== RpL19 Large ribosomal subunit protein eL19 in Drosophila melanogaster [P36241] ==

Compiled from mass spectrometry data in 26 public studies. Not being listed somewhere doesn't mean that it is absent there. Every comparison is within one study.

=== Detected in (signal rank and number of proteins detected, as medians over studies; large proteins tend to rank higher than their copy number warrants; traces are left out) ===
testis — no. 110 of 5700 (1 study)
S2 cells — no. 88 of 1400 (1 study)
S2 cells (Drosophila melanogaster with Cricket paralysis virus) — no. 88 of 750 (2 studies, 78 to 98)
S2R+ cells — no. 230 of 4200 (1 study)
male accessory gland — no. 140 of 1500 (1 study)
flight muscle — no. 240 of 2200 (1 study)
whole body — no. 420 of 4900 (2 studies, 380 to 450)
head — no. 560 of 4600 (4 studies, 240 to 900)
female reproductive tract — no. 370 of 1700 (1 study)
larva — no. 730 of 5100 (2 studies, 210 to 1300)
embryo — no. 420 of 1600 (1 study)
midgut — no. 420 of 1400 (3 studies, 350 to 450)
prepupa — no. 940 of 6900 (1 study)
preblastoderm embryo extract — no. 1200 of 2500 (1 study)

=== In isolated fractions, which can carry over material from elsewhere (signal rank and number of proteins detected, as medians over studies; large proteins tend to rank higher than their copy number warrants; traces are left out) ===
embryo, nucleus — no. 60 of 3600 (1 study)
S2 cells, lipid droplets — no. 120 of 4100 (1 study)
L2-4 cells, membranes — no. 120 of 3900 (1 study)
L2-4 cells, final pellet — no. 120 of 3300 (1 study)
L2-4 cells, cytoplasm — no. 130 of 3300 (1 study)
Kc167 cells, nucleus — no. 160 of 3600 (1 study)
L2-4 cells, soluble nuclear extract — no. 170 of 3800 (1 study)
L2-4 cells, chromatin — no. 190 of 3400 (1 study)
embryo, nuclear matrix — no. 160 of 1300 (1 study)
ovarian somatic cells, chromatin — no. 150 of 690 (1 study)
brain, mitochondria — no. 430 of 2000 (1 study)

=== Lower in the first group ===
P. entomophila infection (16 h) vs uninfected — dissected guts of adult male Drosophila melanogaster — 1.6x (n=5)